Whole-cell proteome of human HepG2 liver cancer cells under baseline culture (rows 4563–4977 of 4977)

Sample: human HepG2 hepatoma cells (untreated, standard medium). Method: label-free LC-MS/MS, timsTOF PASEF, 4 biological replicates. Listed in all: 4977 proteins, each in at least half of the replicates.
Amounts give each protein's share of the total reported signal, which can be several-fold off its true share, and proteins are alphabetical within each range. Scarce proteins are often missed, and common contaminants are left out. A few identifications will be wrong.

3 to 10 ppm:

| Symbol | Accession | Protein |
| --- | --- | --- |
| AAGAB | Q6PD74 | Alpha- and gamma-adaptin-binding protein p34 |
| ABCB8 | Q9NUT2 | Mitochondrial potassium channel ATP-binding subunit |
| ACTA1 | P68133 | Actin, alpha skeletal muscle |
| ACTR3B | Q9P1U1 | Actin-related protein 3B |
| AGAP3 | Q96P47 | Arf-GAP with GTPase, ANK repeat and PH domain-containing protein 3 |
| AKR1E2 | Q96JD6 | 1,5-anhydro-D-fructose reductase |
| AKT2 | P31751 | RAC-beta serine/threonine-protein kinase |
| ALKBH4 | Q9NXW9 | Alpha-ketoglutarate-dependent dioxygenase alkB homolog 4 |
| ANAPC16 | Q96DE5 | Anaphase-promoting complex subunit 16 |
| AP2S1 | P53680 | AP-2 complex subunit sigma |
| APTX | Q7Z2E3 | Aprataxin |
| ARHGEF12 | Q9NZN5 | Rho guanine nucleotide exchange factor 12 |
| ARHGEF28 | Q8N1W1 | Rho guanine nucleotide exchange factor 28 |
| ARHGEF6 | Q15052 | Rho guanine nucleotide exchange factor 6 |
| ARIH2 | O95376 | E3 ubiquitin-protein ligase ARIH2 |
| ARL8A | Q96BM9 | ADP-ribosylation factor-like protein 8A |
| ARNT | P27540 | Aryl hydrocarbon receptor nuclear translocator |
| ARPIN | Q7Z6K5 | Arpin |
| ARVCF | O00192 | Splicing regulator ARVCF |
| ASPM | Q8IZT6 | Abnormal spindle-like microcephaly-associated protein |
| ATP1A2 | P50993 | Sodium/potassium-transporting ATPase subunit alpha-2 |
| ATP1A3 | P13637 | Sodium/potassium-transporting ATPase subunit alpha-3 |
| ATXN3 | P54252 | Ataxin-3 |
| AUH | Q13825 | Methylglutaconyl-CoA hydratase, mitochondrial |
| BAG1 | Q99933 | BAG family molecular chaperone regulator 1 |
| BLOC1S1 | P78537 | Biogenesis of lysosome-related organelles complex 1 subunit 1 |
| BLOC1S4 | Q9NUP1 | Biogenesis of lysosome-related organelles complex 1 subunit 4 |
| BLTP3A | Q6BDS2 | Bridge-like lipid transfer protein family member 3A |
| BOD1L1 | Q8NFC6 | Biorientation of chromosomes in cell division protein 1-like 1 |
| BORCS6 | Q96GS4 | BLOC-1-related complex subunit 6 |
| BORCS7 | Q96B45 | BLOC-1-related complex subunit 7 |
| C2CD5 | Q86YS7 | C2 domain-containing protein 5 |
| CACUL1 | Q86Y37 | CDK2-associated and cullin domain-containing protein 1 |
| CADPS2 | Q86UW7 | Calcium-dependent secretion activator 2 |
| CAMK2B | Q13554 | Calcium/calmodulin-dependent protein kinase type II subunit beta |
| CASC3 | O15234 | Protein CASC3 |
| CASP4 | P49662 | Caspase-4 |
| CBLB | Q13191 | E3 ubiquitin-protein ligase CBL-B |
| CCDC93 | Q567U6 | Coiled-coil domain-containing protein 93 |
| CCNT1 | O60563 | Cyclin-T1 |
| CDAN1 | Q8IWY9 | Codanin-1 |
| CDC42BPB | Q9Y5S2 | Serine/threonine-protein kinase MRCK beta |
| CDK13 | Q14004 | Cyclin-dependent kinase 13 |
| CDK5RAP2 | Q96SN8 | CDK5 regulatory subunit-associated protein 2 |
| CEP41 | Q9BYV8 | Centrosomal protein of 41 kDa |
| CHCHD6 | Q9BRQ6 | MICOS complex subunit MIC25 |
| CHD2 | O14647 | Chromodomain-helicase-DNA-binding protein 2 |
| CIAO3 | Q9H6Q4 | Cytosolic iron-sulfur assembly component 3 |
| CKMT1A | P12532 | Creatine kinase U-type, mitochondrial |
| CMSS1 | Q9BQ75 | Protein CMSS1 |
| CNNM4 | Q6P4Q7 | Metal transporter CNNM4 |
| CNOT4 | O95628 | CCR4-NOT transcription complex subunit 4 |
| COMMD7 | Q86VX2 | COMM domain-containing protein 7 |
| CP | P00450 | Ceruloplasmin |
| CSNK1A1L | Q8N752 | Casein kinase I isoform alpha-like |
| CTAGE3P | Q8IX95 | Putative cTAGE family member 3 |
| CTNNA3 | Q9UI47 | Catenin alpha-3 |
| CUL5 | Q93034 | Cullin-5 |
| CXXC1 | Q9P0U4 | CXXC-type zinc finger protein 1 |
| DAB2IP | Q5VWQ8 | Disabled homolog 2-interacting protein |
| DCAKD | Q8WVC6 | Dephospho-CoA kinase domain-containing protein |
| DCUN1D3 | Q8IWE4 | DCN1-like protein 3 |
| DDX59 | Q5T1V6 | Probable ATP-dependent RNA helicase DDX59 |
| DENND4C | Q5VZ89 | DENN domain-containing protein 4C |
| DHX35 | Q9H5Z1 | Probable ATP-dependent RNA helicase DHX35 |
| DNAJB14 | Q8TBM8 | DnaJ homolog subfamily B member 14 |
| DNM1 | Q05193 | Dynamin-1 |
| DOLPP1 | Q86YN1 | Dolichyldiphosphatase 1 |
| DQX1 | Q8TE96 | ATP-dependent RNA helicase homolog DQX1 |
| DSC2 | Q02487 | Desmocollin-2 |
| DVL2 | O14641 | Segment polarity protein dishevelled homolog DVL-2 |
| DVL3 | Q92997 | Segment polarity protein dishevelled homolog DVL-3 |
| DYRK1A | Q13627 | Dual specificity tyrosine-phosphorylation-regulated kinase 1A |
| EEF1AKMT4-ECE2 | P0DPD8 | EEF1AKMT4-ECE2 readthrough transcript protein |
| EIF4G3 | O43432 | Eukaryotic translation initiation factor 4 gamma 3 |
| EIF5A2 | Q9GZV4 | Eukaryotic translation initiation factor 5A-2 |
| ENPP3 | O14638 | Ectonucleotide pyrophosphatase/phosphodiesterase family member 3 |
| EPHA7 | Q15375 | Ephrin type-A receptor 7 |
| ERCC2 | P18074 | General transcription and DNA repair factor IIH helicase subunit XPD |
| ERCC4 | Q92889 | DNA repair endonuclease XPF |
| ERCC6 | Q03468 | DNA excision repair protein ERCC-6 |
| ESPN | B1AK53 | Espin |
| ESS2 | Q96DF8 | Splicing factor ESS-2 homolog |
| ETNK1 | Q9HBU6 | Ethanolamine kinase 1 |
| EXOC1 | Q9NV70 | Exocyst complex component 1 |
| EXOC2 | Q96KP1 | Exocyst complex component 2 |
| EZH2 | Q15910 | Histone-lysine N-methyltransferase EZH2 |
| FAM117B | Q6P1L5 | Protein FAM117B |
| FAM20B | O75063 | Glycosaminoglycan xylosylkinase |
| FAM83D | Q9H4H8 | Protein FAM83D |
| FAS | P25445 | Tumor necrosis factor receptor superfamily member 6 |
| FBLL1 | A6NHQ2 | RNA 2'-O-methyltransferase FBLL1 |
| FBXL12 | Q9NXK8 | F-box/LRR-repeat protein 12 |
| FBXL18 | Q96ME1 | F-box/LRR-repeat protein 18 |
| FBXO7 | Q9Y3I1 | F-box only protein 7 |
| FER | P16591 | Tyrosine-protein kinase Fer |
| FHIP2A | Q5W0V3 | FHF complex subunit HOOK interacting protein 2A |
| FKBP14 | Q9NWM8 | Peptidyl-prolyl cis-trans isomerase FKBP14 |
| FOXP4 | Q8IVH2 | Forkhead box protein P4 |
| FRYL | O94915 | Protein furry homolog-like |
| FUCA1 | P04066 | Tissue alpha-L-fucosidase |
| FUNDC2 | Q9BWH2 | FUN14 domain-containing protein 2 |
| GABPB1 | Q06547 | GA-binding protein subunit beta-1 |
| GASK1B | Q6UWH4 | Golgi-associated kinase 1B |
| GATA4 | P43694 | Transcription factor GATA-4 |
| GDAP2 | Q9NXN4 | Ganglioside-induced differentiation-associated protein 2 |
| GDE1 | Q9NZC3 | Glycerophosphodiester phosphodiesterase 1 |
| GHDC | Q8N2G8 | GH3 domain-containing protein |
| GLA | P06280 | Alpha-galactosidase A |
| GLTPD2 | A6NH11 | Glycolipid transfer protein domain-containing protein 2 |
| GPR89B | P0CG08 | Golgi pH regulator B |
| GRK2 | P25098 | Beta-adrenergic receptor kinase 1 |
| GTPBP6 | O43824 | Putative GTP-binding protein 6 |
| GUSB | P08236 | Beta-glucuronidase |
| H3-7 | Q5TEC6 | Histone H3-7 |
| HAUS7 | Q99871 | HAUS augmin-like complex subunit 7 |
| HDAC3 | O15379 | Histone deacetylase 3 |
| HERC4 | Q5GLZ8 | Probable E3 ubiquitin-protein ligase HERC4 |
| HKDC1 | Q2TB90 | Hexokinase HKDC1 |
| HLCS | P50747 | Biotin--protein ligase |
| HSP90AB3P | Q58FF7 | Putative heat shock protein HSP 90-beta-3 |
| HSPA6 | P17066 | Heat shock 70 kDa protein 6 |
| IFIT5 | Q13325 | Interferon-induced protein with tetratricopeptide repeats 5 |
| INPP5D | Q92835 | Phosphatidylinositol 3,4,5-trisphosphate 5-phosphatase 1 |
| INSR | P06213 | Insulin receptor |
| INTS7 | Q9NVH2 | Integrator complex subunit 7 |
| IRS1 | P35568 | Insulin receptor substrate 1 |
| KANK2 | Q63ZY3 | KN motif and ankyrin repeat domain-containing protein 2 |
| KATNAL1 | Q9BW62 | Katanin p60 ATPase-containing subunit A-like 1 |
| KCTD2 | Q14681 | BTB/POZ domain-containing protein KCTD2 |
| KDM1B | Q8NB78 | Lysine-specific histone demethylase 2 |
| KHNYN | O15037 | Protein KHNYN |
| KIF2B | Q8N4N8 | Kinesin-like protein KIF2B |
| KIF5A | Q12840 | Kinesin heavy chain isoform 5A |
| KIFAP3 | Q92845 | Kinesin-associated protein 3 |
| KMT2A | Q03164 | Histone-lysine N-methyltransferase 2A |
| L1TD1 | Q5T7N2 | LINE-1 type transposase domain-containing protein 1 |
| LDHAL6A | Q6ZMR3 | L-lactate dehydrogenase A-like 6A |
| LDHD | Q86WU2 | Probable D-lactate dehydrogenase, mitochondrial |
| LMCD1 | Q9NZU5 | LIM and cysteine-rich domains protein 1 |
| LPCAT2 | Q7L5N7 | Lysophosphatidylcholine acyltransferase 2 |
| LPGAT1 | Q92604 | Acyl-CoA:lysophosphatidylglycerol acyltransferase 1 |
| LRCH1 | Q9Y2L9 | Leucine-rich repeat and calponin homology domain-containing protein 1 |
| LRRC20 | Q8TCA0 | Leucine-rich repeat-containing protein 20 |
| LRRC42 | Q9Y546 | Leucine-rich repeat-containing protein 42 |
| LRRC8E | Q6NSJ5 | Volume-regulated anion channel subunit LRRC8E |
| LYN | P07948 | Tyrosine-protein kinase Lyn |
| LZTR1 | Q8N653 | Leucine-zipper-like transcriptional regulator 1 |
| MAGED4 | Q96JG8 | Melanoma-associated antigen D4 |
| MAGOH | P61326 | Protein mago nashi homolog |
| MAN2B2 | Q9Y2E5 | Epididymis-specific alpha-mannosidase |
| MANF | P55145 | Mesencephalic astrocyte-derived neurotrophic factor |
| MAP1LC3B2 | A6NCE7 | Microtubule-associated protein 1 light chain 3 beta 2 |
| MAP4K5 | Q9Y4K4 | Mitogen-activated protein kinase kinase kinase kinase 5 |
| MAP7D1 | Q3KQU3 | MAP7 domain-containing protein 1 |
| MAPK8 | P45983 | Mitogen-activated protein kinase 8 |
| MAPKAPK2 | P49137 | MAP kinase-activated protein kinase 2 |
| MAPT | P10636 | Microtubule-associated protein tau |
| MBD3 | O95983 | Methyl-CpG-binding domain protein 3 |
| MBD4 | O95243 | Methyl-CpG-binding domain protein 4 |
| MED23 | Q9ULK4 | Mediator of RNA polymerase II transcription subunit 23 |
| MED24 | O75448 | Mediator of RNA polymerase II transcription subunit 24 |
| MED8 | Q96G25 | Mediator of RNA polymerase II transcription subunit 8 |
| METTL2B | Q6P1Q9 | tRNA N(3)-cytidine methyltransferase METTL2B |
| MINDY3 | Q9H8M7 | Ubiquitin carboxyl-terminal hydrolase MINDY-3 |
| MKI67 | P46013 | Proliferation marker protein Ki-67 |
| MKLN1 | Q9UL63 | Muskelin |
| MPHOSPH8 | Q99549 | M-phase phosphoprotein 8 |
| MSN | P26038 | Moesin |
| MSTO1 | Q9BUK6 | Protein misato homolog 1 |
| MTCL2 | O94964 | Microtubule cross-linking factor 2 |
| MTERF4 | Q7Z6M4 | Transcription termination factor 4, mitochondrial |
| MTMR2 | Q13614 | Phosphatidylinositol-3,5-bisphosphate 3-phosphatase MTMR2 |
| MTSS2 | Q765P7 | Protein MTSS 2 |
| MYH14 | Q7Z406 | Myosin-14 |
| MYL6B | P14649 | Myosin light chain 6B |
| MYO15B | Q96JP2 | Unconventional myosin-XVB |
| MYO1E | Q12965 | Unconventional myosin-Ie |
| N4BP1 | O75113 | NEDD4-binding protein 1 |
| NAB2 | Q15742 | NGFI-A-binding protein 2 |
| NABP2 | Q9BQ15 | SOSS complex subunit B1 |
| NACA2 | Q9H009 | Nascent polypeptide-associated complex subunit alpha-2 |
| NACA4P | Q9BZK3 | Putative nascent polypeptide-associated complex subunit alpha-like protein |
| NAPB | Q9H115 | Beta-soluble NSF attachment protein |
| NCAPD3 | P42695 | Condensin-2 complex subunit D3 |
| NCAPG2 | Q86XI2 | Condensin-2 complex subunit G2 |
| NCK2 | O43639 | Cytoplasmic protein NCK2 |
| NDOR1 | Q9UHB4 | NADPH-dependent diflavin oxidoreductase 1 |
| NECTIN1 | Q15223 | Nectin-1 |
| NEDD1 | Q8NHV4 | Protein NEDD1 |
| NFATC3 | Q12968 | Nuclear factor of activated T-cells, cytoplasmic 3 |
| NFKBIB | Q15653 | NF-kappa-B inhibitor beta |
| NKD1 | Q969G9 | Protein naked cuticle homolog 1 |
| NME3 | Q13232 | Nucleoside diphosphate kinase 3 |
| NMRAL1 | Q9HBL8 | NmrA-like family domain-containing protein 1 |
| NMT2 | O60551 | Glycylpeptide N-tetradecanoyltransferase 2 |
| NOM1 | Q5C9Z4 | Nucleolar MIF4G domain-containing protein 1 |
| NOMO1 | Q15155 | BOS complex subunit NOMO1 |
| NOS1AP | O75052 | Carboxyl-terminal PDZ ligand of neuronal nitric oxide synthase protein |
| NRBF2 | Q96F24 | Nuclear receptor-binding factor 2 |
| NSD2 | O96028 | Histone-lysine N-methyltransferase NSD2 |
| NSMCE1 | Q8WV22 | Non-structural maintenance of chromosomes element 1 homolog |
| NSRP1 | Q9H0G5 | Nuclear speckle splicing regulatory protein 1 |
| NUB1 | Q9Y5A7 | NEDD8 ultimate buster 1 |
| NUDT19 | A8MXV4 | Acyl-coenzyme A diphosphatase NUDT19 |
| NUDT4B | A0A024RBG1 | Diphosphoinositol polyphosphate phosphohydrolase NUDT4B |
| NUS1 | Q96E22 | Dehydrodolichyl diphosphate synthase complex subunit NUS1 |
| ODR4 | Q5SWX8 | Protein odr-4 homolog |
| OFD1 | O75665 | Centriole and centriolar satellite protein OFD1 |
| ORC3 | Q9UBD5 | Origin recognition complex subunit 3 |
| ORC4 | O43929 | Origin recognition complex subunit 4 |
| OTUD5 | Q96G74 | OTU domain-containing protein 5 |
| PCYT1B | Q9Y5K3 | Choline-phosphate cytidylyltransferase B |
| PDK1 | Q15118 | [Pyruvate dehydrogenase (acetyl-transferring)] kinase isozyme 1, mitochondrial |
| PFKFB1 | P16118 | 6-phosphofructo-2-kinase/fructose-2,6-bisphosphatase 1 |
| PFKP | Q01813 | ATP-dependent 6-phosphofructokinase, platelet type |
| PGGT1B | P53609 | Geranylgeranyl transferase type-1 subunit beta |
| PHKA2 | P46019 | Phosphorylase b kinase regulatory subunit alpha, liver isoform |
| PI4KA | P42356 | Phosphatidylinositol 4-kinase alpha |
| PIGT | Q969N2 | GPI-anchor transamidase component PIGT |
| PLEKHF2 | Q9H8W4 | Pleckstrin homology domain-containing family F member 2 |
| PLEKHO2 | Q8TD55 | Pleckstrin homology domain-containing family O member 2 |
| PLXND1 | Q9Y4D7 | Plexin-D1 |
| PNPLA2 | Q96AD5 | Patatin-like phospholipase domain-containing protein 2 |
| POLE | Q07864 | DNA polymerase epsilon catalytic subunit A |
| POLR3B | Q9NW08 | DNA-directed RNA polymerase III subunit RPC2 |
| POLR3F | Q9H1D9 | DNA-directed RNA polymerase III subunit RPC6 |
| POP7 | O75817 | Ribonuclease P protein subunit p20 |
| POTEF | A5A3E0 | POTE ankyrin domain family member F |
| POU2F1 | P14859 | POU domain, class 2, transcription factor 1 |
| PPCDC | Q96CD2 | Phosphopantothenoylcysteine decarboxylase |
| PPFIA2 | O75334 | Liprin-alpha-2 |
| PPFIBP1 | Q86W92 | Liprin-beta-1 |
| PPP1R12C | Q9BZL4 | Protein phosphatase 1 regulatory subunit 12C |
| PPP1R18 | Q6NYC8 | Phostensin |
| PPP1R2 | P41236 | Protein phosphatase inhibitor 2 |
| PPP2R5A | Q15172 | Serine/threonine-protein phosphatase 2A 56 kDa regulatory subunit alpha isoform |
| PPT2 | Q9UMR5 | Lysosomal thioesterase PPT2 |
| PRAG1 | Q86YV5 | Inactive tyrosine-protein kinase PRAG1 |
| PRC1 | O43663 | Protein regulator of cytokinesis 1 |
| PRKACB | P22694 | cAMP-dependent protein kinase catalytic subunit beta |
| PRMT3 | O60678 | Protein arginine N-methyltransferase 3 |
| PROC | P04070 | Vitamin K-dependent protein C |
| PRODH2 | Q9UF12 | Hydroxyproline dehydrogenase |
| PRPF39 | Q86UA1 | Pre-mRNA-processing factor 39 |
| PRR11 | Q96HE9 | Proline-rich protein 11 |
| PSIP1 | O75475 | PC4 and SFRS1-interacting protein |
| PTGFRN | Q9P2B2 | Prostaglandin F2 receptor negative regulator |
| PTP4A2 | Q12974 | Protein tyrosine phosphatase type IVA 2 |
| PTPRD | P23468 | Receptor-type tyrosine-protein phosphatase delta |
| RAB11FIP4 | Q86YS3 | Rab11 family-interacting protein 4 |
| RAB3D | O95716 | Ras-related protein Rab-3D |
| RAB8B | Q92930 | Ras-related protein Rab-8B |
| RAD21 | O60216 | Double-strand-break repair protein rad21 homolog |
| RALYL | Q86SE5 | RNA-binding Raly-like protein |
| RAP1GAP | P47736 | Rap1 GTPase-activating protein 1 |
| RAP2C | Q9Y3L5 | Ras-related protein Rap-2c |
| RAPGEF6 | Q8TEU7 | Rap guanine nucleotide exchange factor 6 |
| RAPH1 | Q70E73 | Ras-associated and pleckstrin homology domains-containing protein 1 |
| RECQL5 | O94762 | ATP-dependent DNA helicase Q5 |
| REL | Q04864 | Proto-oncogene c-Rel |
| RELL1 | Q8IUW5 | RELT-like protein 1 |
| REXO4 | Q9GZR2 | RNA exonuclease 4 |
| RFFL | Q8WZ73 | E3 ubiquitin-protein ligase rififylin |
| RGPD5 | Q99666 | RANBP2-like and GRIP domain-containing protein 5/6 |
| RINT1 | Q6NUQ1 | RAD50-interacting protein 1 |
| RMND1 | Q9NWS8 | Required for meiotic nuclear division protein 1 homolog |
| RNF220 | Q5VTB9 | E3 ubiquitin-protein ligase RNF220 |
| RPL3L | Q92901 | Ribosomal protein uL3-like |
| RPP14 | O95059 | Ribonuclease P protein subunit p14 |
| RPP25L | Q8N5L8 | Ribonuclease P protein subunit p25-like protein |
| RRAGA | Q7L523 | Ras-related GTP-binding protein A |
| RRAS | P10301 | Ras-related protein R-Ras |
| RREB1 | Q92766 | Ras-responsive element-binding protein 1 |
| RXRA | P19793 | Retinoic acid receptor RXR-alpha |
| S100A9 | P06702 | Protein S100-A9 |
| SAP30 | O75446 | Histone deacetylase complex subunit SAP30 |
| SAPCD2 | Q86UD0 | Suppressor APC domain-containing protein 2 |
| SBF1 | O95248 | Myotubularin-related protein 5 |
| SCAF11 | Q99590 | Protein SCAF11 |
| SCOC | Q9UIL1 | Short coiled-coil protein |
| SCRN2 | Q96FV2 | Secernin-2 |
| SEC11C | Q9BY50 | Signal peptidase complex catalytic subunit SEC11C |
| SELENOO | Q9BVL4 | Protein adenylyltransferase SelO, mitochondrial |
| SENP3 | Q9H4L4 | Sentrin-specific protease 3 |
| SFXN3 | Q9BWM7 | Sideroflexin-3 |
| SH3PXD2B | A1X283 | SH3 and PX domain-containing protein 2B |
| SHROOM2 | Q13796 | Protein Shroom2 |
| SI | P14410 | Sucrase-isomaltase, intestinal |
| SIVA1 | O15304 | Apoptosis regulatory protein Siva |
| SKA3 | Q8IX90 | Spindle and kinetochore-associated protein 3 |
| SLC12A2 | P55011 | Solute carrier family 12 member 2 |
| SLC12A6 | Q9UHW9 | Solute carrier family 12 member 6 |
| SLC29A1 | Q99808 | Equilibrative nucleoside transporter 1 |
| SLC38A3 | Q99624 | Sodium-coupled neutral amino acid transporter 3 |
| SLU7 | O95391 | Pre-mRNA-splicing factor SLU7 |
| SMARCD1 | Q96GM5 | SWI/SNF-related matrix-associated actin-dependent regulator of chromatin subfamily D member 1 |
| SMIM1 | B2RUZ4 | Small integral membrane protein 1 |
| SMOC1 | Q9H4F8 | SPARC-related modular calcium-binding protein 1 |
| SMPDL3A | Q92484 | Cyclic GMP-AMP phosphodiesterase SMPDL3A |
| SNX7 | Q9UNH6 | Sorting nexin-7 |
| SPAG1 | Q07617 | Sperm-associated antigen 1 |
| SPATS2 | Q86XZ4 | Spermatogenesis-associated serine-rich protein 2 |
| SPC25 | Q9HBM1 | Kinetochore protein Spc25 |
| SPIN2B | Q9BPZ2 | Spindlin-2B |
| SRGAP2 | O75044 | SLIT-ROBO Rho GTPase-activating protein 2 |
| ST6GALNAC1 | Q9NSC7 | Alpha-N-acetylgalactosaminide alpha-2,6-sialyltransferase 1 |
| STK25 | O00506 | Serine/threonine-protein kinase 25 |
| STX17 | P56962 | Syntaxin-17 |
| SUPT20H | Q8NEM7 | Transcription factor SPT20 homolog |
| SURF6 | O75683 | Surfeit locus protein 6 |
| SYNJ2 | O15056 | Synaptojanin-2 |
| TAB3 | Q8N5C8 | TGF-beta-activated kinase 1 and MAP3K7-binding protein 3 |
| TARBP2 | Q15633 | RISC-loading complex subunit TARBP2 |
| TEX2 | Q8IWB9 | Testis-expressed protein 2 |
| TGFB1 | P01137 | Transforming growth factor beta-1 proprotein |
| TIMM17A | Q99595 | Mitochondrial import inner membrane translocase subunit Tim17-A |
| TIMM29 | Q9BSF4 | Mitochondrial import inner membrane translocase subunit Tim29 |
| TIPIN | Q9BVW5 | TIMELESS-interacting protein |
| TMEM120A | Q9BXJ8 | Transmembrane protein 120A |
| TMEM181 | Q9P2C4 | Transmembrane protein 181 |
| TMEM192 | Q8IY95 | Transmembrane protein 192 |
| TMLHE | Q9NVH6 | Trimethyllysine dioxygenase, mitochondrial |
| TNFRSF10A | O00220 | Tumor necrosis factor receptor superfamily member 10A |
| TNIK | Q9UKE5 | TRAF2 and NCK-interacting protein kinase |
| TOMM5 | Q8N4H5 | Mitochondrial import receptor subunit TOM5 homolog |
| TP53BP2 | Q13625 | Apoptosis-stimulating of p53 protein 2 |
| TPRN | Q4KMQ1 | Taperin |
| TPST1 | O60507 | Protein-tyrosine sulfotransferase 1 |
| TRADD | Q15628 | Tumor necrosis factor receptor type 1-associated DEATH domain protein |
| TRAF2 | Q12933 | TNF receptor-associated factor 2 |
| TRAPPC11 | Q7Z392 | Trafficking protein particle complex subunit 11 |
| TRAPPC12 | Q8WVT3 | Trafficking protein particle complex subunit 12 |
| TRIM11 | Q96F44 | E3 ubiquitin-protein ligase TRIM11 |
| TRMT13 | Q9NUP7 | tRNA:m(4)X modification enzyme TRM13 homolog |
| TRMU | O75648 | Mitochondrial tRNA-specific 2-thiouridylase 1 |
| TRPC4AP | Q8TEL6 | Short transient receptor potential channel 4-associated protein |
| TSC2 | P49815 | Tuberin |
| TSEN15 | Q8WW01 | tRNA-splicing endonuclease subunit Sen15 |
| TSEN54 | Q7Z6J9 | tRNA-splicing endonuclease subunit Sen54 |
| TUBB2B | Q9BVA1 | Tubulin beta-2B chain |
| TXNL4A | P83876 | Thioredoxin-like protein 4A |
| TYSND1 | Q2T9J0 | Peroxisomal leader peptide-processing protease |
| TYW3 | Q6IPR3 | tRNA wybutosine-synthesizing protein 3 homolog |
| UBE2J1 | Q9Y385 | Ubiquitin-conjugating enzyme E2 J1 |
| UBR3 | Q6ZT12 | E3 ubiquitin-protein ligase UBR3 |
| UCKL1 | Q9NWZ5 | Uridine-cytidine kinase-like 1 |
| UGT2B10 | P36537 | UDP-glucuronosyltransferase 2B10 |
| UQCR11 | O14957 | Cytochrome b-c1 complex subunit 10 |
| USP32 | Q8NFA0 | Ubiquitin carboxyl-terminal hydrolase 32 |
| USP40 | Q9NVE5 | Ubiquitin carboxyl-terminal hydrolase 40 |
| VAMP7 | P51809 | Vesicle-associated membrane protein 7 |
| VEZT | Q9HBM0 | Vezatin |
| VGLL4 | Q14135 | Transcription cofactor vestigial-like protein 4 |
| VHL | P40337 | von Hippel-Lindau disease tumor suppressor |
| VKORC1 | Q9BQB6 | Vitamin K epoxide reductase complex subunit 1 |
| WDFY3 | Q8IZQ1 | WD repeat and FYVE domain-containing protein 3 |
| WDR73 | Q6P4I2 | Integrator complex assembly factor WDR73 |
| WDSUB1 | Q8N9V3 | WD repeat, SAM and U-box domain-containing protein 1 |
| WIPF2 | Q8TF74 | WAS/WASL-interacting protein family member 2 |
| YTHDC2 | Q9H6S0 | 3'-5' RNA helicase YTHDC2 |
| ZC3H7A | Q8IWR0 | Zinc finger CCCH domain-containing protein 7A |
| ZC3H7B | Q9UGR2 | Zinc finger CCCH domain-containing protein 7B |
| ZCCHC2 | Q9C0B9 | Zinc finger CCHC domain-containing protein 2 |
| ZMAT2 | Q96NC0 | Zinc finger matrin-type protein 2 |
| ZNF503 | Q96F45 | Zinc finger protein 503 |
| ZNF687 | Q8N1G0 | Zinc finger protein 687 |
| ZNRF2 | Q8NHG8 | E3 ubiquitin-protein ligase ZNRF2 |
| ZWILCH | Q9H900 | Protein zwilch homolog |
| ZWINT | O95229 | Outer kinetochore KNL1 complex subunit ZWINT |

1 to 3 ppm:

| Gene | Accession | Name |
| --- | --- | --- |
| ACTN2 | P35609 | Alpha-actinin-2 |
| AGO1 | Q9UL18 | Protein argonaute-1 |
| AGO2 | Q9UKV8 | Protein argonaute-2 |
| AP3M2 | P53677 | AP-3 complex subunit mu-2 |
| BMP2K | Q9NSY1 | BMP-2-inducible protein kinase |
| C15orf39 | Q6ZRI6 | Uncharacterized protein C15orf39 |
| CAMK2G | Q13555 | Calcium/calmodulin-dependent protein kinase type II subunit gamma |
| CHST13 | Q8NET6 | Carbohydrate sulfotransferase 13 |
| CPNE2 | Q96FN4 | Copine-2 |
| CUTC | Q9NTM9 | Copper homeostasis protein cutC homolog |
| DNM3 | Q9UQ16 | Dynamin-3 |
| DTX3L | Q8TDB6 | E3 ubiquitin-protein ligase DTX3L |
| ERI3 | O43414 | ERI1 exoribonuclease 3 |
| ESRP1 | Q6NXG1 | Epithelial splicing regulatory protein 1 |
| FCHO2 | Q0JRZ9 | F-BAR domain only protein 2 |
| FIGNL1 | Q6PIW4 | Fidgetin-like protein 1 |
| FURIN | P09958 | Furin |
| GFAP | P14136 | Glial fibrillary acidic protein |
| GMPR | P36959 | GMP reductase 1 |
| GNPDA2 | Q8TDQ7 | Glucosamine-6-phosphate deaminase 2 |
| INIP | Q9NRY2 | SOSS complex subunit C |
| INTS1 | Q8N201 | Integrator complex subunit 1 |
| IPO8 | O15397 | Importin-8 |
| ITPR1 | Q14643 | Inositol 1,4,5-trisphosphate-gated calcium channel ITPR1 |
| KHDRBS3 | O75525 | KH domain-containing, RNA-binding, signal transduction-associated protein 3 |
| LIN7A | O14910 | Protein lin-7 homolog A |
| LRRC8A | Q8IWT6 | Volume-regulated anion channel subunit LRRC8A |
| LSM6 | P62312 | U6 snRNA-associated Sm-like protein LSm6 |
| MORC3 | Q14149 | MORC family CW-type zinc finger protein 3 |
| OGFOD2 | Q6N063 | 2-oxoglutarate and iron-dependent oxygenase domain-containing protein 2 |
| PPP2R2D | Q66LE6 | Serine/threonine-protein phosphatase 2A 55 kDa regulatory subunit B delta isoform |
| PRKAR2B | P31323 | cAMP-dependent protein kinase type II-beta regulatory subunit |
| PTPRM | P28827 | Receptor-type tyrosine-protein phosphatase mu |
| RAB11FIP3 | O75154 | Rab11 family-interacting protein 3 |
| RBM23 | Q86U06 | Probable RNA-binding protein 23 |
| RBM47 | A0AV96 | RNA-binding protein 47 |
| RBMXL1 | Q96E39 | RNA binding motif protein, X-linked-like-1 |
| SIKE1 | Q9BRV8 | Suppressor of IKBKE 1 |
| SMARCD2 | Q92925 | SWI/SNF-related matrix-associated actin-dependent regulator of chromatin subfamily D member 2 |
| STK3 | Q13188 | Serine/threonine-protein kinase 3 |
| TDRKH | Q9Y2W6 | Tudor and KH domain-containing protein |
| TMPPE | Q6ZT21 | Transmembrane protein with metallophosphoesterase domain |
| TNRC6B | Q9UPQ9 | Trinucleotide repeat-containing gene 6B protein |
| WWP1 | Q9H0M0 | NEDD4-like E3 ubiquitin-protein ligase WWP1 |
| ZFYVE21 | Q9BQ24 | Zinc finger FYVE domain-containing protein 21 |